Homo sapiens IFT88 (Intraflagellar transport protein 88 homolog)

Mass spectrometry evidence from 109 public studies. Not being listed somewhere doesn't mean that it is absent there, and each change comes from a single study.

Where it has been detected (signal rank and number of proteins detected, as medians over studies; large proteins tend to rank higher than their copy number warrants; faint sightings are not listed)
• small airway [no. 650 of 2600 (1 study)]
• honeycomb cyst airway [no. 940 of 3500 (1 study)]
• testis [no. 1300 of 5700 (1 study)]
• nasal epithelium ALI culture [no. 1200 of 4300 (1 study)]
• nasal epithelium ALI culture (Homo sapiens with Severe acute respiratory syndrome coronavirus 2) [no. 1200 of 4300 (1 study)]
• bronchoalveolar lavage fluid [no. 1300 of 4600 (1 study)]
• PANC-1 cells [no. 2100 of 7500 (2 studies, 1700 to 2400)]
• lung airway cells [no. 940 of 1500 (1 study)]
• blastocyst [no. 1900 of 5800 (1 study)]
• MOLM-13 cells [no. 2000 of 3800 (1 study)]
• mesenchymal stem cells [no. 2800 of 6900 (2 studies, 2200 to 3400)]
• HL-60 cells [no. 2100 of 3800 (1 study)]
• CD34+ hematopoietic stem/progenitor cells [no. 3000 of 7000 (1 study)]
• T-REx-293 cells [no. 3500 of 8900 (1 study)]
• differentiated neurons [no. 2200 of 3200 (1 study)]
• sperm [no. 2800 of 5000 (3 studies, 2100 to 3100)]
• bronchial epithelial cells [no. 2500 of 3700 (1 study)]
• cerebral organoids [no. 3900 of 7800 (1 study)]
• MFM223 and MDA-MB-231 cells [no. 3700 of 6900 (1 study)]
• K562 cells [no. 3500 of 6100 (2 studies, 2300 to 4800)]
• kidney tubular epithelial cells [no. 4400 of 9200 (1 study)]
• iPSC-derived retinal pigment epithelium [no. 4100 of 7600 (1 study)]
• Mast97 cells [no. 4500 of 8700 (1 study)]
• HAP1 cells [no. 4000 of 7100 (4 studies, 3600 to 6200)]
• MDA-MB-231 cells [no. 4200 of 7800 (2 studies, 3200 to 5300)]
• retinal pigment epithelium [no. 4100 of 7100 (1 study)]
• iPSC-derived neural cells [no. 4400 of 8300 (1 study)]
• HEK293 cells [no. 4500 of 8700 (5 studies, 3100 to 7100)]
• SH-SY5Y cells [no. 4800 of 9400 (5 studies, 4400 to 6500)]
• LNCaP AI cells [no. 4000 of 6700 (1 study)]
• bone marrow mesenchymal stem cells [no. 4200 of 7100 (1 study)]
• SW1990 cells [no. 4200 of 7000 (1 study)]
• differentiated neural progenitor cells [no. 3900 of 5900 (1 study)]
• HFFF-TERT fibroblasts (Homo sapiens with human cytomegalovirus) [no. 3900 of 5800 (1 study)]
• D283 Med cells [no. 5100 of 9600 (1 study)]
• BT-549 cells [no. 4500 of 7500 (1 study)]
• A549 cells (Homo sapiens with Influenza A virus) [no. 4900 of 8800 (2 studies, 4000 to 5800)]
• renal proximal tubular epithelial cells (Homo sapiens with BK polyomavirus) [no. 4600 of 7500 (1 study)]
• A549 cells (Homo sapiens with Simian adenovirus Y25 with Severe acute respiratory syndrome coronavirus 2) [no. 4200 of 6400 (1 study)]
• KCNR cells [no. 5000 of 8700 (1 study)]
• renal proximal tubular epithelial cells [no. 4700 of 7500 (1 study)]
• IMR-90 cells [no. 4800 of 8100 (1 study)]
• ARPE-19 cells [no. 4900 of 8300 (1 study)]
• foreskin fibroblasts [no. 4600 of 7200 (1 study)]
• Merkel cell carcinoma xenograft tumor (Homo sapiens with Mus musculus) [no. 5700 of 11000 (1 study)]
• A549 cells [no. 5000 of 8400 (4 studies, 4300 to 6100)]
• giant cell tumor of bone cells [no. 4600 of 7000 (1 study)]
• A375 cells [no. 5300 of 9000 (1 study)]
• Flp-In T-REx 293 cells [no. 5100 of 8300 (1 study)]
• osteoblasts [no. 4800 of 7100 (1 study)]
• MAST109 cells [no. 5300 of 8700 (1 study)]
• hTERT RPE-1 cells [no. 4800 of 7100 (1 study)]
• iPSC-derived neuronal cells [no. 5000 of 7600 (1 study)]
• mesangial cells [no. 4800 of 6800 (1 study)]
• urothelial cells [no. 5000 of 7500 (1 study)]
• COR-L24 cells [no. 5300 of 8500 (1 study)]
• iPSC-derived cardiomyocytes [no. 6000 of 11000 (1 study)]
• prostate cancer cells [no. 5700 of 9600 (1 study)]
• embryonic stem cells [no. 5600 of 9300 (2 studies, 5200 to 6100)]
• urothelial cells (Homo sapiens with BK polyomavirus) [no. 5100 of 7500 (1 study)]
• MCF7 and T47D cells [no. 5100 of 7400 (1 study)]
• KYSE-270 cells [no. 5400 of 8300 (1 study)]
• HT-29 cells [no. 5700 of 9400 (2 studies, 5600 to 5800)]
• BT-20 cells [no. 5400 of 8100 (1 study)]
• HCT116 cells [no. 5600 of 9000 (3 studies, 3900 to 7200)]
• fibroblasts (Homo sapiens with Murine respirovirus) [no. 5100 of 7300 (1 study)]
• HEK293T cells [no. 5700 of 9000 (4 studies, 3900 to 6800)]
• PC-3 cells [no. 5800 of 9000 (1 study)]
• MCF7 cells [no. 5700 of 8600 (1 study)]
• LNCaP cells [no. 5900 of 8800 (1 study)]
• induced pluripotent stem cells [no. 6300 of 9600 (1 study)]
• embryoid bodies [no. 6300 of 9500 (1 study)]
• LS180 cells [no. 7600 of 11000 (1 study)]

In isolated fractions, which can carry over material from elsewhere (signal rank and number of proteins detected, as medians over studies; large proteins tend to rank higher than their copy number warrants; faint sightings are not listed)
• ARPE-19 cells, extracellular vesicles [no. 300 of 1700 (1 study)]
• glioblastoma cells, mitochondria-associated membranes [no. 1600 of 7500 (1 study)]

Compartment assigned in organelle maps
• cytosol [NCI-H2009 cells, NCI-H727 cells]
• nucleus/chromatin (UniProt gives cytoplasm and cytoskeleton) [U2OS cells]

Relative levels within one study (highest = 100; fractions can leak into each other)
• MCF7 cells 100, LCC2 cells 100, BT-549 cells 79, SK-BR-3 cells 78, down to HCC1187 cells 40
• T47D cells 100, HCC1419 cells 86, MCF7 cells 70, CAL-51 cells 68, down to SUM149PT cells 33
• MOLT-14 cells 100, MOLT-3 cells 84, P12-ICHIKAWA cells 76, COG-LL-402h cells 72, down to TANOUE cells 27

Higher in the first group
• EBV infection (4 days) vs uninfected, in primary B cells isolated from human peripheral blood and cultured: 1.8× (n=3)
• EBV infection (7 days) vs uninfected, in primary B cells isolated from human peripheral blood and cultured: 2.3× (n=3)
• EBV infection (14 days) vs uninfected, in primary B cells isolated from human peripheral blood and cultured: 2.4× (n=3)
• 30 days of differentiation vs undifferentiated stem cells, in human neocortex-derived neuroepithelial stem cell cultures: 11× (n=3)
• 60 days of differentiation vs undifferentiated stem cells, in human neocortex-derived neuroepithelial stem cell cultures: 7.6× (n=3)
• 90 days of differentiation vs undifferentiated stem cells, in human neocortex-derived neuroepithelial stem cell cultures: 7.6× (n=3)
• 5 µM FRB44 vs untreated, in patient-derived GNS166 glioma stem cells cultured as adherent neural stem cell cultures: 1.6× (n=4)
• 5 µM FRB56 vs untreated, in patient-derived GNS166 glioma stem cells cultured as adherent neural stem cell cultures: 1.8× (n=4)
• miR-34a vs negative control siRNA, in human HEK293T cells: 1.4× (n=5)
• abasic-modified miR-34a vs negative control siRNA, in human HEK293T cells: 1.3× (n=5)
• day 4 vs day 0 of neuronal differentiation, in H9 human embryonic stem cells differentiating into induced neurons by NGN2 induction: 1.7× (n=2)
• day 6 vs day 0 of neuronal differentiation, in H9 human embryonic stem cells differentiating into induced neurons by NGN2 induction: 1.7× (n=2)
• day 8 vs day 0 of neuronal differentiation, in H9 human embryonic stem cells differentiating into induced neurons by NGN2 induction: 1.3× (n=2)
• day 10 vs day 0 of neuronal differentiation, in H9 human embryonic stem cells differentiating into induced neurons by NGN2 induction: 1.4× (n=2)
• day 12 vs day 0 of neuronal differentiation, in H9 human embryonic stem cells differentiating into induced neurons by NGN2 induction: 1.6× (n=2)
• MEK inhibitor (72 h) vs DMSO, in human high-grade serous ovarian cancer cells: 1.5× (n=3)
• day 8 vs day 0 of neuronal induction, 2D culture, in human ReNcell neural stem cells differentiated into neurons: 1.5× (n=2)
• day 18 vs day 0 of neuronal induction, 2D culture, in human ReNcell neural stem cells differentiated into neurons: 1.6× (n=2)
• differentiated vs undifferentiated, wild type, in human SH-SY5Y neuroblastoma cells: 1.7× (n=3)
• hypoxia vs normoxia, both at pH 7.4, in human SW1222 colorectal cancer cells: 1.9× (n=3)
• 2% DMSO vs N2B27 medium without DMSO, in human naive pluripotent stem cells differentiated in 2D culture toward trophectoderm: 1.6×
• temozolomide for 21 days vs untreated, in human U251 glioblastoma cells under continuous temozolomide treatment: 1.7× (n=5)

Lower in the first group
• osteogenic induction for 14 days vs growth medium (day 0), control shRNA cells, in human ASC/TERT1 adipose-derived mesenchymal stem cells carrying a control shRNA vector: 2.3× (n=3)
• cortical organoids (IDMA medium) vs undifferentiated iPSCs, in 10-week cortical organoids differentiated from human induced pluripotent stem cells vs human induced pluripotent stem cells (UCLiOO017-A-1 line): quantified only in iPSC (n=3)
• covalent PIN1 inhibitor CL41 vs DMSO, in cultured human cells: 1.3× (n=2)
• STIL vs FOXJ1-negative epithelium, in laser-microdissected epithelial cells from human fallopian tube lesions and high-grade serous carcinoma: 1.7× (n=8)
• p53 signature vs FOXJ1-negative epithelium, in laser-microdissected epithelial cells from human fallopian tube lesions and high-grade serous carcinoma: 2× (n=5)
• invasive carcinoma vs FOXJ1-negative epithelium, in laser-microdissected epithelial cells from human fallopian tube lesions and high-grade serous carcinoma: 2.2× (n=6)
• E326K GCase overexpression vs empty vector, in human Flp-In T-REx HEK293 cells inducibly expressing V5-FLAG-tagged GCase or empty vector: 1.5× (n=2)
• chronic heat stress 39 °C for 1 day vs 37 °C, wild type, in human HEK293T cells: 2.2× (n=3)
• MG132 vs DMSO in complete medium, in human HEK293T cells: 2× (n=4)
• Inflachromene (5 days) vs untreated, in proliferative early-passage human IMR90 lung fibroblasts: 1.7× (n=3)
• DMAG-17 (3 days) vs untreated, in proliferative early-passage human IMR90 lung fibroblasts: 2.1× (n=3)
• iPSC 201B7 vs parental dermal fibroblasts, in human induced pluripotent stem cells 201B7 vs human dermal fibroblasts HDF1388 in culture: 1.8× (n=3)
• differentiation day 4 (96 h) vs proliferating myoblasts (day -1), in immortalized human KM155C25 skeletal muscle satellite cells: 1.4× (n=3)
• day 59 duct-like organoids vs day 13 pancreatic progenitors, in pancreatic cells differentiated in vitro from human embryonic stem cell line HUES8: 1.3× (n=3)
• ZNF217 knockout vs wild type, in human RC-K8 lymphoma cell clones: 1.4× (n=4)
• acidic pH 6.4 vs pH 7.4, both in hypoxia, in human SW1222 colorectal cancer cells: 1.7× (n=3)

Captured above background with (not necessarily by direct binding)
• FLAG-TTC30A pull-down vs untagged Cas9 control pull-down, in anti-FLAG pull-downs from human HEK293T cells: quantified only in FLAG-TTC30A (n=6)
• FLAG-TTC30B pull-down vs untagged Cas9 control pull-down, in anti-FLAG pull-downs from human HEK293T cells: quantified only in FLAG-TTC30B (n=6)
• FLAG-TTC30A pull-down vs untagged control, in anti-FLAG pull-downs from human HEK293T cells, serum starved for 16 h: quantified only in FLAG-TTC30A (n=6)
• FLAG-TTC30B pull-down vs untagged control, in anti-FLAG pull-downs from human HEK293T cells, serum starved for 16 h: quantified only in FLAG-TTC30B (n=6)
• LCA5 pull-down vs RAF1 control pull-down, in Cas9 control cells, in Strep/FLAG-tag pull-downs from human HEK293T cells: 220× (n=4)
• IFT88 pull-down vs RAF1 control pull-down, in Cas9 control cells, in Strep/FLAG-tag pull-downs from human HEK293T cells: 1700× (n=4); this study has 2 more such comparisons
• TTC30A wild type pull-down vs RAF1 control pull-down, in Strep-Tactin pull-downs from human HEK293T cells transiently transfected with Strep/FLAG-tagged bait: quantified only in TTC30A wt (n=6)
• TTC30B wild type pull-down vs RAF1 control pull-down, in Strep-Tactin pull-downs from human HEK293T cells transiently transfected with Strep/FLAG-tagged bait: quantified only in TTC30B wt (n=6)
• TTC30A wild type pull-down vs control-transfected cells, in Strep-Tactin pull-downs from human HEK293T cells: quantified only in TTC30A wt (n=6)
• TTC30B wild type pull-down vs control-transfected cells, in Strep-Tactin pull-downs from human HEK293T cells: quantified only in TTC30B wt (n=6)
• V5-CT45 pull-down vs V5 alone, in anti-V5 pull-downs from human OVCAR5 ovarian cancer cells: quantified only in OVCAR5 V5-CT45 (n=3)

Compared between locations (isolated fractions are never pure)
• FOXJ1-positive vs FOXJ1-negative epithelium, in laser-microdissected epithelial cells from human fallopian tube lesions and high-grade serous carcinoma: 3× higher (n=25)
• nucleus vs cytosol, in human neural stem cells: 1.6× lower (n=4)

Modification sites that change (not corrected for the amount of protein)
• S124 phosphorylation (Q13099): VEGFA (15 min) vs untreated, in human coronary artery endothelial cells in culture: quantified only in VEGFA 15 min (n=4)
• S124 phosphorylation (Q13099): USP7 inhibitor (2 h) vs untreated, in human retinal pigment epithelial cells: 2.1× higher (n=3)
• S124 phosphorylation (Q13099): USP7 inhibitor (4 h) vs untreated, in human retinal pigment epithelial cells: 2.6× higher (n=2)
• S124 phosphorylation (Q13099): okadaic acid vs untreated, in human retinal pigment epithelial cells: 4.5× higher (n=3)
• S133 phosphorylation (Q13099): vvDD-IL2 vaccinia virus infection vs mock, in human PANC-1 pancreatic carcinoma cells: 1.3× lower (n=4)
• S744 phosphorylation (Q13099): DYRK1A(WT)-SFB overexpression vs parental, in human RPE-1 retinal pigment epithelial cells: 1.5× lower (n=4)
• S744 phosphorylation (Q13099): kinase-dead DYRK1A(K188R)-SFB vs wild-type DYRK1A-SFB overexpression, in human RPE-1 retinal pigment epithelial cells: 1.7× higher (n=4)
• Y378 phosphorylation (Q13099): kinase-dead DYRK1A(K188R)-SFB vs wild-type DYRK1A-SFB overexpression, in human RPE-1 retinal pigment epithelial cells: 3.9× lower (n=4)